wtai-CM1 (Alpha-amylase/trypsin inhibitor CM1) in Triticum aestivum

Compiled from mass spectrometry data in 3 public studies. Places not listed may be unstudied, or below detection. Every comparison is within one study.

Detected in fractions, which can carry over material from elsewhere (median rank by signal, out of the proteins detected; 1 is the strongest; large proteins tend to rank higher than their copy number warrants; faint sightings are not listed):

grain flour, albumin/globulin extract	no. 5 of 530 (1 study)
grain, chloroform-methanol extract	no. 2 of 85 (1 study)
grain flour, salt-soluble albumin and globulin extract	no. 11 of 180 (1 study)